**CDH2, Cadherin-2, Gallus gallus [P10288]**

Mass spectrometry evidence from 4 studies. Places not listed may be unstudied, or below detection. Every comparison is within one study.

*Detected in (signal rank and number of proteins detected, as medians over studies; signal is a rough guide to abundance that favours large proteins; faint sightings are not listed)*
brain: no. 1300 of 6300 (1 study)
DF-1 cells: no. 900 of 2800 (1 study)
DF-1 cells (Gallus gallus with Infectious bursal disease virus): no. 970 of 2900 (1 study)
midbrain: no. 1700 of 5800 (1 study)
chondrogenic micromass culture: no. 3300 of 5900 (1 study)